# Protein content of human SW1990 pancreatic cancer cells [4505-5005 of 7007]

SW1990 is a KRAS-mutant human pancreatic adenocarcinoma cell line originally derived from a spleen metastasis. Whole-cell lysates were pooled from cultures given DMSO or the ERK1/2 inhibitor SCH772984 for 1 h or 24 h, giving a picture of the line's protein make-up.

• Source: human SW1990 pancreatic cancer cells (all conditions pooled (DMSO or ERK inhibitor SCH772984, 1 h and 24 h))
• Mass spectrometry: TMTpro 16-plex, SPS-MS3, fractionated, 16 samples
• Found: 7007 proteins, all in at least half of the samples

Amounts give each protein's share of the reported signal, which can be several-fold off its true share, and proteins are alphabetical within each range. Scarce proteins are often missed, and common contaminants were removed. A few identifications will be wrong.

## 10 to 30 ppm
ABI2 (Abl interactor 2); ABLIM1 (Actin-binding LIM protein 1); ACD (Adrenocortical dysplasia protein homolog); ACOT13 (Acyl-coenzyme A thioesterase 13); AIFM2 (Ferroptosis suppressor protein 1); ALG8 (Dolichyl pyrophosphate Glc1Man9GlcNAc2 alpha-1,3-glucosyltransferase); ALS2 (Alsin); ALS2CL (ALS2 C-terminal-like protein); ANAPC4 (Anaphase-promoting complex subunit 4); ANK3 (Ankyrin-3); APOE (Apolipoprotein E); APPL1 (DCC-interacting protein 13-alpha); ARID4A (AT-rich interactive domain-containing protein 4A); ARMC10 (Armadillo repeat-containing protein 10); ATN1 (Atrophin-1); ATP11A (Phospholipid-transporting ATPase IH); ATP5MJ (ATP synthase F(0) complex subunit j, mitochondrial); ATP6V1D (V-type proton ATPase subunit D); BABAM2 (BRISC and BRCA1-A complex member 2); BLOC1S1 (Biogenesis of lysosome-related organelles complex 1 subunit 1); C19orf25 (UPF0449 protein C19orf25); C8orf82 (UPF0598 protein C8orf82).
CAMSAP1 (Calmodulin-regulated spectrin-associated protein 1); CBX8 (Chromobox protein homolog 8); CCNB2 (G2/mitotic-specific cyclin-B2); CDK4 (Cyclin-dependent kinase 4); CDR2L (Cerebellar degeneration-related protein 2-like); CEP135 (Centrosomal protein of 135 kDa); CNOT11 (CCR4-NOT transcription complex subunit 11); COA4 (Cytochrome c oxidase assembly factor 4 homolog, mitochondrial); COA7 (Cytochrome c oxidase assembly factor 7); CUL7 (Cullin-7); CYB5A (Cytochrome b5); DCLK1 (Serine/threonine-protein kinase DCLK1); DDRGK1 (DDRGK domain-containing protein 1); DHCR7 (7-dehydrocholesterol reductase); DMXL1 (DmX-like protein 1); DNASE2 (Deoxyribonuclease-2-alpha); DPF2 (Zinc finger protein ubi-d4); DPP8 (Dipeptidyl peptidase 8); ELL (RNA polymerase II elongation factor ELL); EML1 (Echinoderm microtubule-associated protein-like 1); EZH1 (Histone-lysine N-methyltransferase EZH1); FADS2 (Acyl-CoA 6-desaturase).
FAM120B (Constitutive coactivator of peroxisome proliferator-activated receptor gamma); FARP2 (FERM, ARHGEF and pleckstrin domain-containing protein 2); FBXO6 (F-box only protein 6); GAMT (Guanidinoacetate N-methyltransferase); GLRX2 (Glutaredoxin-2, mitochondrial); GM2A (Ganglioside GM2 activator); GPAT3 (Glycerol-3-phosphate acyltransferase 3); GPATCH11 (G patch domain-containing protein 11); GPR180 (Integral membrane protein GPR180); GTF2H2C/GTF2H2 (General transcription factor IIH subunit 2-like protein); HACL1 (2-hydroxyacyl-CoA lyase 1); HARS2 (Histidine--tRNA ligase, mitochondrial); HERC1 (Probable E3 ubiquitin-protein ligase HERC1); HOMER3 (Homer protein homolog 3); ING1 (Inhibitor of growth protein 1); INPP5K (Inositol polyphosphate 5-phosphatase K); INTS12 (Integrator complex subunit 12); IVNS1ABP (Influenza virus NS1A-binding protein); JUNB (Transcription factor JunB); KLK6 (Kallikrein-6); LPIN3 (Phosphatidate phosphatase LPIN3); LRRC41 (Leucine-rich repeat-containing protein 41).
LSM3 (U6 snRNA-associated Sm-like protein LSm3); LYPLAL1 (Lysophospholipase-like protein 1); MADD (MAP kinase-activating death domain protein); MAFG (Transcription factor MafG); MAN1B1 (Endoplasmic reticulum mannosyl-oligosaccharide 1,2-alpha-mannosidase); MAP7 (Ensconsin); MAPRE2 (Microtubule-associated protein RP/EB family member 2); MARCHF5 (E3 ubiquitin-protein ligase MARCHF5); MED14 (Mediator of RNA polymerase II transcription subunit 14); MED16 (Mediator of RNA polymerase II transcription subunit 16); METTL2B (tRNA N(3)-cytidine methyltransferase METTL2B); MICU1 (Calcium uptake protein 1, mitochondrial); MMGT1 (ER membrane protein complex subunit 5); MPC2 (Mitochondrial pyruvate carrier 2); MRM3 (rRNA methyltransferase 3, mitochondrial); MRPL27 (Large ribosomal subunit protein bL27m); MRPS12 (Small ribosomal subunit protein uS12m); MRPS24 (Small ribosomal subunit protein uS3m); MTARC2 (Mitochondrial amidoxime reducing component 2); MTMR3 (Phosphatidylinositol-3,5-bisphosphate 3-phosphatase MTMR3); NACC1 (Nucleus accumbens-associated protein 1); NCOA4 (Nuclear receptor coactivator 4).
NCOA7 (Nuclear receptor coactivator 7); NFX1 (Transcriptional repressor NF-X1); NHSL1 (NHS-like protein 1); NRM (Nurim); PAAF1 (Proteasomal ATPase-associated factor 1); PEX14 (Peroxisomal membrane protein PEX14); PEX6 (Peroxisomal ATPase PEX6); PINX1 (PIN2/TERF1-interacting telomerase inhibitor 1); PIP4K2A (Phosphatidylinositol 5-phosphate 4-kinase type-2 alpha); PLEKHF2 (Pleckstrin homology domain-containing family F member 2); POMP (Proteasome maturation protein); PPP1R13B (Apoptosis-stimulating of p53 protein 1); RAI1 (Retinoic acid-induced protein 1); RBBP9 (Serine hydrolase RBBP9); RBFOX2/RBFOX1/RBFOX3 (RNA binding protein fox-1 homolog 2); RELCH (RAB11-binding protein RELCH); RIPK2 (Receptor-interacting serine/threonine-protein kinase 2); RMDN3 (Regulator of microtubule dynamics protein 3); RPP25 (Ribonuclease P protein subunit p25); RRAGC (Ras-related GTP-binding protein C); RRN3 (RNA polymerase I-specific transcription initiation factor RRN3); RUFY2 (RUN and FYVE domain-containing protein 2).
SCRN2 (Secernin-2); SGPP1 (Sphingosine-1-phosphate phosphatase 1); SHARPIN (Sharpin); SHKBP1 (SH3KBP1-binding protein 1); SIK2 (Serine/threonine-protein kinase SIK2); SLCO4A1 (Solute carrier organic anion transporter family member 4A1); SLX9 (Ribosome biogenesis protein SLX9 homolog); SMAD5 (Mothers against decapentaplegic homolog 5); SMAP1 (Stromal membrane-associated protein 1); SMARCA2 (SWI/SNF-related matrix-associated actin-dependent regulator of chromatin subfamily A member 2); SMG7 (Nonsense-mediated mRNA decay factor SMG7); SP3 (Transcription factor Sp3); TAF12 (Transcription initiation factor TFIID subunit 12); TARBP1 (tRNA (guanosine(18)-2'-O)-methyltransferase TARBP1); TBC1D10A (TBC1 domain family member 10A); TBC1D22A (TBC1 domain family member 22A); TBCC (Tubulin-specific chaperone C); TIMM23/TIMM23B (Mitochondrial import inner membrane translocase subunit Tim23); TMEM115 (Transmembrane protein 115); TMEM14C (Transmembrane protein 14C); TNIP1 (TNFAIP3-interacting protein 1); TRAPPC8 (Trafficking protein particle complex subunit 8).
TRIM38 (E3 ubiquitin-protein ligase TRIM38); TRMT61B (tRNA (adenine(58)-N(1))-methyltransferase, mitochondrial); TSC1 (Hamartin); TSC22D1 (TSC22 domain family protein 1); TTC17 (Tetratricopeptide repeat protein 17); TTC39B (Tetratricopeptide repeat protein 39B); TTYH3 (Protein tweety homolog 3); TYMS (Thymidylate synthase); UNC119B (Protein unc-119 homolog B); UTP3 (Something about silencing protein 10); VPS18 (Vacuolar protein sorting-associated protein 18 homolog); WEE1 (Wee1-like protein kinase); YTHDC2 (3'-5' RNA helicase YTHDC2); ZNF451 (E3 SUMO-protein ligase ZNF451); ZNF507 (Zinc finger protein 507); ZNF830 (Zinc finger protein 830).

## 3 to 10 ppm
ABT1 (Activator of basal transcription 1); ACAD11 (Acyl-CoA dehydrogenase family member 11); ACP2 (Lysosomal acid phosphatase); AFG2B (ATPase family gene 2 protein homolog B); AIF1L (Allograft inflammatory factor 1-like); AKAP10 (A-kinase anchor protein 10, mitochondrial); AKR1B10 (Aldo-keto reductase family 1 member B10); AKTIP (AKT-interacting protein); ALKBH1 (Nucleic acid dioxygenase ALKBH1); ALKBH5 (RNA demethylase ALKBH5); AMDHD2 (N-acetylglucosamine-6-phosphate deacetylase); ANKRD27 (Ankyrin repeat domain-containing protein 27); ANKRD52 (Serine/threonine-protein phosphatase 6 regulatory ankyrin repeat subunit C); ANXA8L1 (Annexin A8-like protein 1); ANXA9 (Annexin A9); AP3M2 (AP-3 complex subunit mu-2); APAF1 (Apoptotic protease-activating factor 1); ARAP2 (Arf-GAP with Rho-GAP domain, ANK repeat and PH domain-containing protein 2).
ARHGEF11 (Rho guanine nucleotide exchange factor 11); ARL6IP6 (ADP-ribosylation factor-like protein 6-interacting protein 6); ARMH3 (Armadillo-like helical domain-containing protein 3); ARPP19 (cAMP-regulated phosphoprotein 19); ARVCF (Splicing regulator ARVCF); ASB1 (Ankyrin repeat and SOCS box protein 1); ATF6B (Cyclic AMP-dependent transcription factor ATF-6 beta); ATP6V1G1 (V-type proton ATPase subunit G 1); ATP7A (Copper-transporting ATPase 1); ATP9A (Probable phospholipid-transporting ATPase IIA); ATXN7L3B (Ataxin-7-like protein 3B); B4GALT1 (Beta-1,4-galactosyltransferase 1); B4GAT1 (Beta-1,4-glucuronyltransferase 1); BCKDK (Branched-chain alpha-ketoacid dehydrogenase kinase); BICRA (BRD4-interacting chromatin-remodeling complex-associated protein); BLOC1S3 (Biogenesis of lysosome-related organelles complex 1 subunit 3); BRAP (BRCA1-associated protein); BRD1 (Bromodomain-containing protein 1).
BSDC1 (BSD domain-containing protein 1); BSPRY (B box and SPRY domain-containing protein); C19orf53 (Leydig cell tumor 10 kDa protein homolog); C3orf38 (Uncharacterized protein C3orf38); C6orf89 (Bombesin receptor-activated protein C6orf89); CBFB (Core-binding factor subunit beta); CCDC97 (Coiled-coil domain-containing protein 97); CCNA2 (Cyclin-A2); CCP110 (Centriolar coiled-coil protein of 110 kDa); CD276 (CD276 antigen); CDC42EP3 (Cdc42 effector protein 3); CDCA5 (Sororin); CDK17 (Cyclin-dependent kinase 17); CDYL (Chromodomain Y-like protein); CENPB (Major centromere autoantigen B); CEP128 (Centrosomal protein of 128 kDa); CEPT1 (Choline/ethanolaminephosphotransferase 1); CGAS (Cyclic GMP-AMP synthase).
CISD3 (CDGSH iron-sulfur domain-containing protein 3, mitochondrial); CLCN7 (H(+)/Cl(-) exchange transporter 7); CLEC16A (Protein CLEC16A); CNOT7 (CCR4-NOT transcription complex subunit 7); COL7A1 (Collagen alpha-1(VII) chain); COMMD3 (COMM domain-containing protein 3); CTSL (Procathepsin L); CUSTOS (Protein CUSTOS); CXADR (Coxsackievirus and adenovirus receptor); CYTH2 (Cytohesin-2); DCP1B (mRNA-decapping enzyme 1B); DCTN6 (Dynactin subunit 6); DDX11 (ATP-dependent DNA helicase DDX11); DDX55 (ATP-dependent RNA helicase DDX55); DERL1 (Derlin-1); DGAT1 (Diacylglycerol O-acyltransferase 1); DHX33 (ATP-dependent RNA helicase DHX33); DMAC2L (ATP synthase subunit s, mitochondrial).
DNAJA4 (DnaJ homolog subfamily A member 4); DNAJB14 (DnaJ homolog subfamily B member 14); DNAJC17 (DnaJ homolog subfamily C member 17); DPM3 (Dolichol-phosphate mannosyltransferase subunit 3); DSCC1 (Sister chromatid cohesion protein DCC1); DUS1L (tRNA-dihydrouridine(16/17) synthase [NAD(P)(+)]-like); E2F4 (Transcription factor E2F4); EAPP (E2F-associated phosphoprotein); ECD (Protein ecdysoneless homolog); EDEM2 (ER degradation-enhancing alpha-mannosidase-like protein 2); EFR3A (Protein EFR3 homolog A); EHD3 (EH domain-containing protein 3); ELF1 (ETS-related transcription factor Elf-1); EMC4 (ER membrane protein complex subunit 4); EPB41 (Protein 4.1); EPM2AIP1 (EPM2A-interacting protein 1); EPN2 (Epsin-2); ERCC6 (DNA excision repair protein ERCC-6).
ETNK1 (Ethanolamine kinase 1); EVI5L (EVI5-like protein); FADS1 (Acyl-CoA (8-3)-desaturase); FAM111B (Serine protease FAM111B); FAM133B/FAM133A (Protein FAM133B); FBXL20 (F-box/LRR-repeat protein 20); FHIP2A (FHF complex subunit HOOK interacting protein 2A); FLVCR1 (Choline/ethanolamine transporter FLVCR1); FSAF1 (40S small subunit processome assembly factor 1); FUNDC2 (FUN14 domain-containing protein 2); FYTTD1 (UAP56-interacting factor); FZD7 (Frizzled-7); GALNT12 (Polypeptide N-acetylgalactosaminyltransferase 12); GCFC2 (Intron Large complex component GCFC2); GEMIN2 (Gem-associated protein 2); GINS1 (DNA replication complex GINS protein PSF1); GLA (Alpha-galactosidase A); GLE1 (mRNA export factor GLE1).
GMEB2 (Glucocorticoid modulatory element-binding protein 2); GNB1L (Guanine nucleotide-binding protein subunit beta-like protein 1); GNS (N-acetylglucosamine-6-sulfatase); GOLGA7 (Golgin subfamily A member 7); GOLT1B (Vesicle transport protein GOT1B); GPAA1 (GPI-anchor transamidase component GPAA1); GPATCH1 (G patch domain-containing protein 1); GRHL2 (Grainyhead-like protein 2 homolog); HAUS2 (HAUS augmin-like complex subunit 2); HELZ (Probable helicase with zinc finger domain); HIRA (Protein HIRA); HIRIP3 (HIRA-interacting protein 3); HMG20B (SWI/SNF-related matrix-associated actin-dependent regulator of chromatin subfamily E member 1-related); HPDL (4-hydroxyphenylpyruvate dioxygenase-like protein); HSD17B7 (3-keto-steroid reductase/17-beta-hydroxysteroid dehydrogenase 7); HSDL1 (Inactive hydroxysteroid dehydrogenase-like protein 1); HSPA2 (Heat shock-related 70 kDa protein 2); HUS1 (Checkpoint protein HUS1).
HYCC1 (Hyccin); HYI (Putative hydroxypyruvate isomerase); IBA57 (Iron-sulfur cluster assembly factor IBA57, mitochondrial); ID1 (DNA-binding protein inhibitor ID-1); IFT74 (Intraflagellar transport protein 74 homolog); IGF2 (Insulin-like growth factor 2); IKBKB (Inhibitor of nuclear factor kappa-B kinase subunit beta); INIP (SOSS complex subunit C); INO80 (Chromatin-remodeling ATPase INO80); IPO13 (Importin-13); IRAK1 (Interleukin-1 receptor-associated kinase 1); IRF2 (Interferon regulatory factor 2); ISCU (Iron-sulfur cluster assembly enzyme ISCU); ITFG1 (T-cell immunomodulatory protein); ITM2B (Integral membrane protein 2B); JAG1 (Protein jagged-1); KBTBD2 (Kelch repeat and BTB domain-containing protein 2); KCTD18 (BTB/POZ domain-containing protein KCTD18).
KCTD9 (BTB/POZ domain-containing protein KCTD9); KDM3A (Lysine-specific demethylase 3A); KDSR (3-ketodihydrosphingosine reductase); KIF2B (Kinesin-like protein KIF2B); KIF7 (Kinesin-like protein KIF7); KIFAP3 (Kinesin-associated protein 3); KLC3 (Kinesin light chain 3); KLF5 (Krueppel-like factor 5); KLHL22 (Kelch-like protein 22); KMT2C (Histone-lysine N-methyltransferase 2C); L1RE1 (LINE-1 retrotransposable element ORF1 protein); LGALS8 (Galectin-8); LPCAT1 (Lysophosphatidylcholine acyltransferase 1); LPCAT3 (Lysophospholipid acyltransferase 5); LPIN1 (Phosphatidate phosphatase LPIN1); LYN (Tyrosine-protein kinase Lyn); MAN2C1 (Alpha-mannosidase 2C1); MAP3K4 (Mitogen-activated protein kinase kinase kinase 4).
MAP9 (Microtubule-associated protein 9); MB (Myoglobin); MCC (Colorectal mutant cancer protein); MCM3AP (Germinal-center associated nuclear protein); MDP1 (Magnesium-dependent phosphatase 1); MECR (Enoyl-[acyl-carrier-protein] reductase, mitochondrial); MED23 (Mediator of RNA polymerase II transcription subunit 23); MED25 (Mediator of RNA polymerase II transcription subunit 25); MED29 (Mediator of RNA polymerase II transcription subunit 29); MED4 (Mediator of RNA polymerase II transcription subunit 4); METTL16 (RNA N(6)-adenosine-methyltransferase METTL16); MICU2 (Calcium uptake protein 2, mitochondrial); MIF4GD (MIF4G domain-containing protein); MILR1 (Allergin-1); MLYCD (Malonyl-CoA decarboxylase, mitochondrial); MMACHC (Cyanocobalamin reductase / alkylcobalamin dealkylase); MMADHC (Cobalamin trafficking protein CblD); MOCS3 (Adenylyltransferase and sulfurtransferase MOCS3).
MORC3 (MORC family CW-type zinc finger protein 3); MPP1 (55 kDa erythrocyte membrane protein); MRPL2 (Large ribosomal subunit protein uL2m); MST1R (Macrophage-stimulating protein receptor); MT-ATP8 (ATP synthase F(0) complex subunit 8); MTERF3 (Transcription termination factor 3, mitochondrial); MTIF3 (Translation initiation factor IF-3, mitochondrial); MTM1 (Myotubularin); MTMR1 (Phosphatidylinositol-3-phosphate phosphatase MTMR1); MTMR12 (Myotubularin-related protein 12); MTMR9 (Myotubularin-related protein 9); MXRA5 (Matrix-remodeling-associated protein 5); NAA38 (N-alpha-acetyltransferase 38, NatC auxiliary subunit); NAB1 (NGFI-A-binding protein 1); NCAPH2 (Condensin-2 complex subunit H2); NCOA2 (Nuclear receptor coactivator 2); NCOA6 (Nuclear receptor coactivator 6); NCSTN (Nicastrin).
NDUFB9 (NADH dehydrogenase [ubiquinone] 1 beta subcomplex subunit 9); NDUFS7 (NADH dehydrogenase [ubiquinone] iron-sulfur protein 7, mitochondrial); NEDD4L (E3 ubiquitin-protein ligase NEDD4-like); NOPCHAP1 (NOP protein chaperone 1); NR2C2AP (Nuclear receptor 2C2-associated protein); NSL1 (Kinetochore-associated protein NSL1 homolog); NSMCE4A (Non-structural maintenance of chromosomes element 4 homolog A); NUDT16 (U8 snoRNA-decapping enzyme); NUDT2 (Bis(5'-nucleosyl)-tetraphosphatase [asymmetrical]); NUP42 (Nucleoporin NUP42); ORC6 (Origin recognition complex subunit 6); P3H3 (Prolyl 3-hydroxylase 3); PAN2 (PAN2-PAN3 deadenylation complex catalytic subunit PAN2); PANX1 (Pannexin-1); PBXIP1 (Pre-B-cell leukemia transcription factor-interacting protein 1); PCBD1 (Pterin-4-alpha-carbinolamine dehydratase); PCLAF (PCNA-associated factor); PDZD11 (PDZ domain-containing protein 11).
PGK2 (Phosphoglycerate kinase 2); PHF2 (Lysine-specific demethylase PHF2); PHF8 (Histone lysine demethylase PHF8); PI4KB (Phosphatidylinositol 4-kinase beta); PIGG (GPI ethanolamine phosphate transferase 2, catalytic subunit); PIK3C3 (Phosphatidylinositol 3-kinase catalytic subunit type 3); PIP4P1 (Type 1 phosphatidylinositol 4,5-bisphosphate 4-phosphatase); PKD2 (Polycystin-2); PLP2 (Proteolipid protein 2); POLE4 (DNA polymerase epsilon subunit 4); POLR2D (DNA-directed RNA polymerase II subunit RPB4); POLR2G (DNA-directed RNA polymerase II subunit RPB7); POLR3F (DNA-directed RNA polymerase III subunit RPC6); PRCP (Lysosomal Pro-X carboxypeptidase); PRR11 (Proline-rich protein 11); PRR12 (Proline-rich protein 12); PRSS21 (Testisin); PSMG3 (Proteasome assembly chaperone 3).
PTGR2 (Prostaglandin reductase 2); PTS (6-pyruvoyl tetrahydrobiopterin synthase); PTX3 (Pentraxin-related protein PTX3); QSOX2 (Sulfhydryl oxidase 2); RAB11B (Ras-related protein Rab-11B); RAB43 (Ras-related protein Rab-43); RAD51AP1 (RAD51-associated protein 1); RAD54B (DNA repair and recombination protein RAD54B); RAPGEF6 (Rap guanine nucleotide exchange factor 6); RBKS (Ribokinase); RC3H1 (Roquin-1); RELB (Transcription factor RelB); REPIN1 (DNA-binding protein REPIN1); RGS19 (Regulator of G-protein signaling 19); RGS3 (Regulator of G-protein signaling 3); RHOD (Rho-related GTP-binding protein RhoD); RIT1 (GTP-binding protein Rit1); RMND1 (Required for meiotic nuclear division protein 1 homolog).
RND3 (Rho-related GTP-binding protein RhoE); RNF169 (E3 ubiquitin-protein ligase RNF169); RNPC3 (RNA-binding region-containing protein 3); RP9 (Retinitis pigmentosa 9 protein); RRAGA/RRAGB (Ras-related GTP-binding protein A); RSRC2 (Arginine/serine-rich coiled-coil protein 2); SAV1 (Protein salvador homolog 1); SDHAF4 (Succinate dehydrogenase assembly factor 4, mitochondrial); SEMA3C (Semaphorin-3C); SEMA4B (Semaphorin-4B); SEPTIN6 (Septin-6); SESTD1 (SEC14 domain and spectrin repeat-containing protein 1); SETD7 (Histone-lysine N-methyltransferase SETD7); SETDB1 (Histone-lysine N-methyltransferase SETDB1); SETX (Probable helicase senataxin); SH3PXD2B (SH3 and PX domain-containing protein 2B); SIGMAR1 (Sigma non-opioid intracellular receptor 1); SIRT6 (NAD-dependent protein deacylase sirtuin-6).
SLBP (Histone RNA hairpin-binding protein); SLC25A20 (Mitochondrial carnitine/acylcarnitine carrier protein); SLC30A5 (Proton-coupled zinc antiporter SLC30A5); SLC33A1 (Acetyl-coenzyme A transporter 1); SLC5A6 (Sodium-dependent multivitamin transporter); SLC9A7 (Sodium/hydrogen exchanger 7); SMYD3 (Histone-lysine N-methyltransferase SMYD3); SNRNP27 (U4/U6.U5 small nuclear ribonucleoprotein 27 kDa protein); SNX7 (Sorting nexin-7); SOS1 (Son of sevenless homolog 1); SOX9 (Transcription factor SOX-9); SPAG1 (Sperm-associated antigen 1); SPICE1 (Spindle and centriole-associated protein 1); SRBD1 (S1 RNA-binding domain-containing protein 1); SS18 (Protein SSXT); STARD10 (START domain-containing protein 10); STMN3 (Stathmin-3); SVIP (Small VCP/p97-interacting protein).
SYS1 (Protein SYS1 homolog); SYTL1 (Synaptotagmin-like protein 1); TAF10 (Transcription initiation factor TFIID subunit 10); TAF6L (TAF6-like RNA polymerase II p300/CBP-associated factor-associated factor 65 kDa subunit 6L); TAF8 (Transcription initiation factor TFIID subunit 8); TAMM41 (Phosphatidate cytidylyltransferase, mitochondrial); TANK (TRAF family member-associated NF-kappa-B activator); TBC1D24 (TBC1 domain family member 24); TBC1D2B (TBC1 domain family member 2B); TBCEL (Tubulin-specific chaperone cofactor E-like protein); TCEAL1 (Transcription elongation factor A protein-like 1); TCF12 (Transcription factor 12); TDP2 (Tyrosyl-DNA phosphodiesterase 2); TDRD7 (Tudor domain-containing protein 7); TEAD3 (Transcriptional enhancer factor TEF-5); TFB1M (Dimethyladenosine transferase 1, mitochondrial); TIMM29 (Mitochondrial import inner membrane translocase subunit Tim29); TIMM8B (Mitochondrial import inner membrane translocase subunit Tim8 B).
TIMP2 (Metalloproteinase inhibitor 2); TINAGL1 (Tubulointerstitial nephritis antigen-like); TJAP1 (Tight junction-associated protein 1); TLK1 (Serine/threonine-protein kinase tousled-like 1); TMA16 (Translation machinery-associated protein 16); TMED3 (Transmembrane emp24 domain-containing protein 3); TMEM41A (Transmembrane protein 41A); TMEM87A (Transmembrane protein 87A); TNFRSF10A (Tumor necrosis factor receptor superfamily member 10A); TNFRSF12A (Tumor necrosis factor receptor superfamily member 12A); TOE1 (Target of EGR1 protein 1); TPBG (Trophoblast glycoprotein); TRAF7 (E3 ubiquitin-protein ligase TRAF7); TRAM1 (Translocating chain-associated membrane protein 1); TRAPPC9 (Trafficking protein particle complex subunit 9); TRIM24 (Transcription intermediary factor 1-alpha); TRIM3 (Tripartite motif-containing protein 3); TRIM65 (E3 ubiquitin-protein ligase TRIM65).
TRPT1 (tRNA 2'-phosphotransferase 1); TSC22D3 (TSC22 domain family protein 3); TXNL4A (Thioredoxin-like protein 4A); TYW5 (tRNA wybutosine-synthesizing protein 5); UBE2D3/UBE2D2 (Ubiquitin-conjugating enzyme E2 D3); UBE2J1 (Ubiquitin-conjugating enzyme E2 J1); UBXN6 (UBX domain-containing protein 6); UEVLD (Ubiquitin-conjugating enzyme E2 variant 3); UQCC2 (Ubiquinol-cytochrome c reductase complex assembly factor 2); USP3 (Ubiquitin carboxyl-terminal hydrolase 3); VAMP7 (Vesicle-associated membrane protein 7); VEZF1 (Vascular endothelial zinc finger 1); VIPAS39 (Spermatogenesis-defective protein 39 homolog); VPS41 (Vacuolar protein sorting-associated protein 41 homolog); WIZ (Protein Wiz); XPNPEP3 (Xaa-Pro aminopeptidase 3); YIPF5 (Protein YIPF5); YJU2 (Splicing factor YJU2).
ZC3H8 (Zinc finger CCCH domain-containing protein 8); ZDHHC13 (Palmitoyltransferase ZDHHC13); ZFC3H1 (Zinc finger C3H1 domain-containing protein); ZFP36L1 (mRNA decay activator protein ZFP36L1); ZFTRAF1 (Zinc finger TRAF-type-containing protein 1); ZFYVE1 (Zinc finger FYVE domain-containing protein 1); ZNF280C (Zinc finger protein 280C); ZNF428 (Zinc finger protein 428); ZNF460 (Zinc finger protein 460); ZNHIT2 (Zinc finger HIT domain-containing protein 2); ZWILCH (Protein zwilch homolog).